## Caenorhabditis elegans Epoxide hydrolase 2 (ceeh-2) [G5EDL5]

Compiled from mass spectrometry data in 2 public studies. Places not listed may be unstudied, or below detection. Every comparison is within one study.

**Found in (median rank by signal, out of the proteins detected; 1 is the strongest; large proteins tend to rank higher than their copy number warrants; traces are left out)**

L4 larva — no. 3800 of 6000 (1 study)

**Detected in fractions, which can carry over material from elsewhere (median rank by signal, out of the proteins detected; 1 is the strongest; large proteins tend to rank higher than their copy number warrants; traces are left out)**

L4 larva, mitochondria — no. 1500 of 5900 (1 study)

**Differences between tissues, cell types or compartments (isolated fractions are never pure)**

gonad vs intestine, tissue pooled from five worms — Caenorhabditis elegans — quantified only in intestine, 5 worms (n=4)